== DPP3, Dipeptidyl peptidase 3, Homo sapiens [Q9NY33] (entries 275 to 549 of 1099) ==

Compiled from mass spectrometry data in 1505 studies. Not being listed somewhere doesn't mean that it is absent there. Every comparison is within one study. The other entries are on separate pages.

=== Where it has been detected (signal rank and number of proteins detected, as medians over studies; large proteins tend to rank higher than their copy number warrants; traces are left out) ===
* iPSC-derived midbrain progenitor cells: rank 900 of 6700 (1 study)
* UT-7 cells: rank 840 of 5900 (1 study)
* melanoma: rank 940 of 7300 (3 studies, 620 to 1300)
* activated CD4+ T cells: rank 650 of 3400 (1 study)
* cultured adipocytes: rank 860 of 6000 (1 study)
* THP-1 macrophages: rank 700 of 4000 (10 studies, middle half 520 to 810)
* HGEK-16 gingival keratinocytes (Homo sapiens with Aggregatibacter actinomycetemcomitans): rank 640 of 3300 (1 study)
* C-28/I2 cells: rank 690 of 3800 (1 study)
* blood outgrowth endothelial cells: rank 1000 of 8300 (1 study)
* P12-ICHIKAWA cells: rank 640 of 3300 (1 study)
* low-density neutrophils: rank 630 of 3200 (1 study)
* myoblasts: rank 580 of 2700 (2 studies, 550 to 600)
* tumor interstitial fluid: rank 410 of 1400 (2 studies, 240 to 590)
* EA.hy926 cells: rank 990 of 7900 (2 studies)
* liver spheroids: rank 870 of 5900 (1 study)
* lung endothelial cells: rank 1000 of 8500 (1 study)
* KG-1 cells: rank 880 of 6000 (1 study)
* monocyte-derived mature dendritic cells (Homo sapiens with Human alphaherpesvirus 1): rank 700 of 3900 (1 study)
* CCRF-CEM cells: rank 680 of 3600 (1 study)
* HUVEC-CS cells: rank 870 of 5900 (1 study)
* SUP-T1 cells: rank 590 of 2700 (2 studies, 360 to 820)
* bronchoalveolar lavage fluid: rank 500 of 1900 (4 studies, 350 to 2700)
* BT-549 cells: rank 870 of 5900 (4 studies, 510 to 1400)
* pericytes (Homo sapiens with Severe acute respiratory syndrome coronavirus 2): rank 920 of 6500 (1 study)
* uterine fluid: rank 560 of 2400 (1 study)
* liver metastasis: rank 960 of 7000 (1 study)
* IMR-90 cells: rank 990 of 7500 (1 study)
* Ramos cells: rank 770 of 4500 (5 studies, 680 to 950)
* 3D intestinal model (Homo sapiens with Entamoeba histolytica): rank 400 of 1200 (1 study)
* SK-OV-3 cells: rank 760 of 4400 (4 studies, 500 to 1700)
* DLD-1 cells: rank 750 of 4200 (8 studies, middle half 690 to 820)
* U2OS cells: rank 830 of 5200 (18 studies, middle half 740 to 1100)
* OV81.2 cells: rank 980 of 7200 (1 study)
* ChiPS4 cells: rank 720 of 3900 (1 study)
* ovarian carcinoma: rank 770 of 4400 (1 study)
* MDA-MB-231 cells: rank 760 of 4300 (38 studies, middle half 590 to 940)
* air-liquid interface bronchial epithelial cultures (Homo sapiens with Rhinovirus C): rank 510 of 1900 (1 study)
* HEL92.1.7 cells: rank 890 of 5800 (1 study)
* MDA-MB-231-LM2 cells: rank 870 of 5600 (1 study)
* neuroepithelial stem cells: rank 660 of 3200 (1 study)
* MKN cells: rank 550 of 2200 (1 study)
* CD4+CCR6+ T cells: rank 820 of 5000 (1 study)
* CHP-212 cells: rank 510 of 1900 (1 study)
* cholangiocytes: rank 1000 of 7500 (1 study)
* SUM159PT cells: rank 870 of 5600 (5 studies, 750 to 1700)
* LNCaP cells: rank 820 of 5000 (8 studies, middle half 530 to 1100)
* HEK293T cells (Homo sapiens with Severe acute respiratory syndrome coronavirus 2): rank 850 of 5200 (1 study)
* MRC-5 cells: rank 800 of 4700 (2 studies, 560 to 1000)
* HT-29 cells: rank 990 of 7100 (6 studies, 400 to 2400)
* OE33 cells: rank 790 of 4600 (2 studies, 720 to 860)
* A1847 cells: rank 780 of 4400 (1 study)
* H1299 cells: rank 1000 of 7300 (3 studies, 470 to 1500)
* cardiac endothelial cells: rank 1100 of 8400 (1 study)
* AML cells: rank 900 of 5800 (4 studies, 400 to 1700)
* PEER cells: rank 690 of 3400 (1 study)
* THP-1 cells (Homo sapiens with Mycobacterium marinum): rank 660 of 3100 (1 study)
* low-grade serous ovarian carcinoma cell lines: rank 880 of 5500 (1 study)
* T-ALL cells: rank 820 of 4800 (2 studies, 580 to 1100)
* SH-SY5Y cells: rank 1000 of 7100 (15 studies, middle half 780 to 1100)
* HBEC3-KT cells: rank 810 of 4600 (1 study)
* SW48 cells: rank 690 of 3400 (1 study)
* THP-1 cells: rank 800 of 4400 (20 studies, middle half 550 to 1100)
* limbal epithelial stem cells: rank 770 of 4100 (1 study)
* breast tumor: rank 720 of 3700 (8 studies, middle half 620 to 1200)
* umbilical cord blood: rank 560 of 2200 (1 study)
* PNT1A cells: rank 880 of 5300 (1 study)
* coronary artery smooth muscle cells: rank 730 of 3600 (2 studies, 690 to 770)
* gingival fibroblasts (Homo sapiens with Human alphaherpesvirus 1): rank 870 of 5200 (1 study)
* CD8+ CAR-T cells: rank 970 of 6400 (1 study)
* HGEK-16 gingival keratinocytes (Homo sapiens with Aggregatibacter aphrophilus): rank 700 of 3300 (1 study)
* KYSE-270 cells: rank 1100 of 8300 (1 study)
* U937 cells: rank 930 of 5800 (5 studies, 450 to 1000)
* LN-229 cells: rank 650 of 2900 (1 study)
* MKL-1 cells (Homo sapiens with Merkel cell polyomavirus): rank 770 of 3900 (1 study)
* SK-MEL-239 cells: rank 840 of 4700 (1 study)
* aortic endothelial cells: rank 960 of 6100 (2 studies, 720 to 1200)
* kidney endothelial cells: rank 1100 of 8500 (1 study)
* Capan-2 cells: rank 600 of 2400 (3 studies, 480 to 810)
* SU.86.86 cells: rank 1100 of 7900 (1 study)
* HGEK-16 gingival keratinocytes (Homo sapiens with Aggregatibacter aphrophilus with Aggregatibacter actinomycetemcomitans): rank 710 of 3300 (1 study)
* embryoid bodies: rank 1100 of 7200 (1 study)
* memory T cells: rank 920 of 5500 (1 study)
* HCT116 cells: rank 890 of 5100 (34 studies, middle half 740 to 1200)
* peripheral blood AML blasts: rank 920 of 5500 (1 study)
* SUIT-2 cells: rank 600 of 2300 (2 studies, 540 to 660)
* dermal interstitial fluid: rank 450 of 1300 (1 study)
* H1792 cells: rank 680 of 2900 (1 study)
* liver endothelial cells: rank 1200 of 8400 (1 study)
* pancreatic stellate cells: rank 660 of 2800 (2 studies, 530 to 800)
* neutrophils: rank 680 of 2900 (5 studies, 230 to 1600)
* embryonic stem cells: rank 1100 of 7100 (6 studies, 380 to 1900)
* colon goblet cells: rank 1000 of 6800 (1 study)
* 3D bone model: rank 740 of 3300 (1 study)
* MCF10A cells: rank 850 of 4500 (10 studies, middle half 820 to 1200)
* lung microvascular endothelial cells: rank 870 of 4600 (1 study)
* MD55A3 cells: rank 1100 of 7700 (1 study)
* intestinal organoid monolayers (Homo sapiens with microbial community): rank 1000 of 6300 (1 study)
* T cells: rank 790 of 3700 (7 studies, 450 to 1100)
* monocytes (Homo sapiens with Zika virus): rank 690 of 2800 (1 study)
* 293T cells (Homo sapiens with Severe acute respiratory syndrome coronavirus 2): rank 1100 of 7600 (1 study)
* colon: rank 850 of 4300 (8 studies, middle half 560 to 990)
* ileum: rank 770 of 3500 (1 study)
* SK-N-BE(2) cells: rank 1000 of 6600 (2 studies, 1000 to 1100)
* valve interstitial cells: rank 1100 of 7600 (1 study)
* astrocytes (Homo sapiens with Severe acute respiratory syndrome coronavirus 2): rank 970 of 5600 (1 study)
* THP-1 cells (Homo sapiens with Semliki Forest virus): rank 910 of 4900 (1 study)
* bone marrow stromal cells: rank 690 of 2800 (2 studies, 540 to 840)
* NCI-H929 cells: rank 1200 of 8500 (1 study)
* QBI-293 cells: rank 1100 of 7000 (1 study)
* regulatory T cells: rank 720 of 3100 (1 study)
* DAOY cells: rank 1000 of 5900 (2 studies, 710 to 1300)
* naive B cells: rank 750 of 3300 (2 studies, 570 to 920)
* monocytes: rank 700 of 2900 (4 studies, 600 to 740)
* pluripotent stem cell-derived neurons: rank 830 of 4100 (1 study)
* JJN-3 cells: rank 1200 of 8400 (1 study)
* RCC4 cells: rank 1000 of 6300 (1 study)
* iPSC-derived neurons: rank 1100 of 6800 (6 studies, 680 to 1400)
* hematopoietic stem cells: rank 770 of 3500 (1 study)
* platelets: rank 730 of 3100 (7 studies, 540 to 1300)
* HPAF-II cells: rank 680 of 2700 (3 studies, 580 to 770)
* iPSC-derived cortical neurons: rank 970 of 5500 (2 studies, 230 to 1700)
* HUVEC: rank 1000 of 6000 (7 studies, 580 to 1500)
* RPTEC/TERT1 cells: rank 760 of 3300 (2 studies, 760 to 770)
* kidney tubules: rank 930 of 5000 (1 study)
* iPSC-derived retinal pigment epithelium: rank 1200 of 7600 (1 study)
* UPMD2 cells: rank 750 of 3200 (1 study)
* meibomian gland carcinoma cells: rank 820 of 3800 (1 study)
* KM12L4a cells: rank 1000 of 5600 (1 study)
* kidney cortex: rank 910 of 4600 (2 studies, 860 to 960)
* OVCAR-3 cells: rank 1100 of 7300 (3 studies, 770 to 2200)
* honeycomb cyst airway: rank 800 of 3500 (1 study)
* brain microvascular endothelial cells: rank 940 of 4900 (5 studies, 640 to 1000)
* ERα-CALUX cells: rank 920 of 4700 (1 study)
* HFFF-TERT fibroblasts (Homo sapiens with Human betaherpesvirus 5): rank 1100 of 7000 (2 studies, 630 to 1600)
* glioma stem cells: rank 1100 of 7000 (3 studies, 830 to 2300)
* dermal fibroblasts: rank 990 of 5300 (10 studies, middle half 690 to 1400)
* brain endothelial cells: rank 1200 of 8500 (1 study)
* esophagus: rank 790 of 3400 (5 studies, 600 to 2200)
* CHME3 cells: rank 830 of 3800 (1 study)
* jejunal enteroids: rank 1100 of 6700 (1 study)
* internal thoracic artery endothelial cells: rank 750 of 3000 (1 study)
* CD4+ T cells: rank 980 of 5200 (4 studies, 680 to 4700)
* HGEK-16 gingival keratinocytes: rank 760 of 3100 (1 study)
* DU145 cells: rank 1100 of 6200 (2 studies, 1000 to 1100)
* cerebral organoids: rank 1000 of 5700 (8 studies, middle half 850 to 1300)
* MEL202 R625G-DEG cells: rank 1200 of 7900 (1 study)
* H460 cells: rank 1100 of 6500 (1 study)
* induced regulatory T cells: rank 810 of 3500 (1 study)
* SK-N-BE(2) cells (Homo sapiens with Human alphaherpesvirus 3): rank 1000 of 5600 (1 study)
* iPSC-derived macrophages: rank 930 of 4500 (4 studies, 570 to 1300)
* skull: rank 900 of 4200 (2 studies, 750 to 1100)
* HepG2 cells: rank 1100 of 6000 (20 studies, middle half 670 to 1500)
* BT-20 cells: rank 1100 of 6000 (2 studies)
* stem cell-derived cardiomyocyte aggregates: rank 880 of 4000 (1 study)
* EGI-1 cells: rank 1100 of 5800 (1 study)
* T24 cells: rank 1100 of 6400 (2 studies, 790 to 1400)
* keratinocytes: rank 900 of 4100 (6 studies, 780 to 1100)
* circulating osteoprogenitor cells: rank 750 of 2900 (1 study)
* 3D intestinal model: rank 460 of 1100 (1 study)
* BEAS-2B cells: rank 930 of 4400 (2 studies, 350 to 1500)
* N/TERT keratinocytes: rank 960 of 4700 (1 study)
* B cells: rank 760 of 2900 (3 studies, 630 to 1200)
* skin-derived mast cells: rank 900 of 4100 (1 study)
* mobilized peripheral blood CD34+ cells: rank 1300 of 8300 (1 study)
* pleura: rank 1100 of 5500 (1 study)
* K562 cells: rank 1100 of 5900 (23 studies, middle half 940 to 1300)
* CHLA-266 cells: rank 740 of 2700 (1 study)
* adipose-derived stem cells: rank 780 of 3100 (1 study)
* colon cancer cells: rank 1100 of 6100 (1 study)
* HCCLM3 cells: rank 1100 of 5800 (1 study)
* A2780 cells: rank 1200 of 7300 (3 studies, 960 to 2200)
* KMS-34 cells: rank 970 of 4700 (1 study)
* rectal cancer: rank 900 of 4000 (1 study)
* triple-negative breast cancer cells: rank 680 of 2300 (1 study)
* exocrine pancreas: rank 1100 of 5800 (2 studies, 1000 to 1200)
* LM2 cells: rank 1200 of 7400 (1 study)
* LS174T cells: rank 990 of 4700 (2 studies, 700 to 1300)
* 1BR3-hTERT cells: rank 1200 of 7400 (1 study)
* iPSC-derived midbrain dopaminergic neurons: rank 1200 of 6800 (2 studies, 980 to 1400)
* inner limiting membrane: rank 370 of 670 (1 study)
* neural progenitor cells: rank 910 of 4000 (6 studies, 380 to 2000)
* gingival crevicular fluid (Homo sapiens with microbial community): rank 720 of 2500 (1 study)
* Hs 766T cells: rank 710 of 2400 (2 studies, 630 to 790)
* pancreatic ductal adenocarcinoma xenograft (Homo sapiens with Mus musculus): rank 760 of 2800 (1 study)
* CFPAC-1 cells: rank 680 of 2200 (2 studies, 580 to 780)
* A375 cells: rank 1100 of 5800 (15 studies, middle half 830 to 1500)
* PANC-1 and stellate cell co-culture: rank 680 of 2200 (1 study)
* SaOS-2 cells: rank 1100 of 5400 (2 studies, 550 to 1600)
* CD8+ T cell clones: rank 770 of 2800 (1 study)
* OVCAR-8 cells: rank 1100 of 6000 (3 studies, 830 to 1600)
* PSN1 cells: rank 1400 of 8900 (1 study)
* trophectoderm stem cells: rank 800 of 3000 (1 study)
* Calu-3 cells: rank 1300 of 7400 (2 studies, 1200 to 1300)
* osteoblasts: rank 1200 of 7100 (1 study)
* OPM-2 cells: rank 1300 of 8100 (1 study)
* RERF-LC-KJ cells: rank 840 of 3300 (1 study)
* acute myeloid leukemia cells: rank 960 of 4300 (1 study)
* Ishikawa cells: rank 1100 of 5400 (2 studies, 850 to 1300)
* medulloblastoma: rank 1300 of 7700 (2 studies, 1000 to 1600)
* WaGa cells (Homo sapiens with Merkel cell polyomavirus): rank 960 of 4200 (1 study)
* C3A cells: rank 870 of 3400 (1 study)
* mature monocyte-derived dendritic cells (Homo sapiens with human herpesvirus 1): rank 910 of 3800 (1 study)
* LP-1 cells: rank 1300 of 8100 (1 study)
* bile: rank 670 of 2000 (2 studies, 450 to 890)
* neural stem cells: rank 1400 of 8400 (2 studies, 1200 to 1500)
* granulosa cells: rank 940 of 4000 (4 studies, 610 to 1100)
* CD34+ bone marrow cells: rank 960 of 4100 (1 study)
* Huh1 cells: rank 1100 of 5900 (2 studies, 700 to 1600)
* colorectal adenoma: rank 1100 of 5200 (2 studies, 700 to 1500)
* coronary artery endothelial cells: rank 940 of 3900 (4 studies, 850 to 1300)
* skin organoid epidermis: rank 1300 of 7100 (1 study)
* tonsil: rank 910 of 3600 (2 studies, 560 to 1300)
* astrocytes (Homo sapiens with Human immunodeficiency virus 1 with Severe acute respiratory syndrome coronavirus 2): rank 1100 of 5600 (1 study)
* imBMEP-A cells: rank 900 of 3500 (1 study)
* KM12SM cells: rank 1200 of 6700 (1 study)
* adipocytes: rank 930 of 3700 (2 studies, 590 to 1300)
* SUIT-2.028 cells: rank 640 of 1700 (1 study)
* SK-BR-3 cells: rank 1100 of 5600 (3 studies, 800 to 2600)
* HAP1 cells: rank 1300 of 7000 (12 studies, middle half 1100 to 1500)
* A431 cells: rank 1200 of 6200 (4 studies, 910 to 1900)
* liver: rank 1000 of 4700 (20 studies, middle half 880 to 1300)
* ascending colon: rank 730 of 2300 (1 study)
* surgical drain fluid: rank 630 of 1700 (1 study)
* pancreatic tumor stroma: rank 680 of 1900 (1 study)
* small airway: rank 790 of 2600 (1 study)
* umbilical vein endothelial cells: rank 990 of 4100 (6 studies, 660 to 1600)
* Caki-1 cells: rank 820 of 2800 (2 studies, 760 to 880)
* skull bone marrow: rank 1000 of 4300 (1 study)
* hCMEC/D3 cells: rank 1200 of 5500 (2 studies)
* prostate tumor orthograft (Homo sapiens with Mus musculus): rank 850 of 3000 (1 study)
* SK-N-SH cells (Homo sapiens with Severe acute respiratory syndrome coronavirus 2): rank 1100 of 4600 (1 study)
* metastatic tumor: rank 720 of 2100 (1 study)
* jejunal mucosa: rank 1300 of 6400 (1 study)
* 22Rv1 cells: rank 1100 of 5200 (7 studies, 390 to 3000)
* spleen: rank 900 of 3200 (1 study)
* glioblastoma cells: rank 950 of 3600 (7 studies, 510 to 1400)
* synovial fibroblasts: rank 1200 of 6000 (1 study)
* SK-MEL-147 cells: rank 1400 of 8000 (1 study)
* conventional CD4+ T cells: rank 870 of 3000 (1 study)
* prefrontal cortex: rank 1100 of 5100 (2 studies, 810 to 1500)
* ovarian clear cell carcinoma cells: rank 1200 of 6100 (1 study)
* thyroid gland: rank 1000 of 4000 (3 studies, 840 to 1000)
* adrenal gland: rank 1300 of 6300 (3 studies, 670 to 2100)
* EBC-1 cells: rank 1100 of 5000 (2 studies, 600 to 1700)
* breast: rank 1000 of 4200 (4 studies, 700 to 1800)
* NBL-S cells: rank 1000 of 3900 (1 study)
* jejunal enterocytes: rank 1300 of 6200 (1 study)
* iPSC-derived cardiomyocyte differentiation culture: rank 1100 of 4400 (1 study)
* trophectoderm-like cells: rank 1500 of 8600 (1 study)
* pancreas: rank 970 of 3600 (6 studies, 550 to 1100)
* skin: rank 910 of 3200 (12 studies, middle half 860 to 1100)
* skin fibroblasts: rank 1000 of 3900 (8 studies, middle half 790 to 1200)
* fibroblasts: rank 1300 of 6800 (5 studies, 840 to 3300)
* cartilage chondrocytes: rank 900 of 3100 (1 study)
* SK-MEL-2 cells: rank 1300 of 6600 (1 study)
* bone marrow mesenchymal progenitor cells: rank 960 of 3500 (1 study)
* ARPE-19 cells: rank 1300 of 6600 (2 studies, 1100 to 1500)
* hTERT-BJ-5ta fibroblasts: rank 780 of 2300 (1 study)
* epithelium overlying fibroblastic foci: rank 820 of 2500 (1 study)
* HLE-B3 cells: rank 1100 of 4600 (1 study)
* HFF-1 cells: rank 1100 of 4700 (4 studies, 880 to 1300)
* PL45 cells: rank 810 of 2500 (1 study)
* HaCaT cells (Homo sapiens with Human alphaherpesvirus 1): rank 1200 of 5800 (1 study)
* 92-1 cells: rank 890 of 2900 (1 study)
* Mast97 cells: rank 1500 of 8700 (1 study)
* brain organoids (Homo sapiens with Oropouche virus): rank 1200 of 5200 (1 study)
* olfactory neuroepithelial cells: rank 890 of 2900 (1 study)
* CD3+ T cells: rank 920 of 3100 (1 study)
* RPE1 cells: rank 910 of 3000 (5 studies, 630 to 1300)
* Huh7 cells (Homo sapiens with Severe acute respiratory syndrome coronavirus 2): rank 1300 of 5900 (2 studies, 560 to 2000)
* lens: rank 490 of 880 (2 studies, 480 to 490)
* HPAC cells: rank 810 of 2400 (3 studies, 450 to 940)
* head and neck squamous cell carcinoma tumor: rank 1600 of 9200 (1 study)
* MAST109 cells: rank 1600 of 8700 (1 study)
* monocyte-derived macrophages: rank 1000 of 3900 (10 studies, middle half 610 to 1300)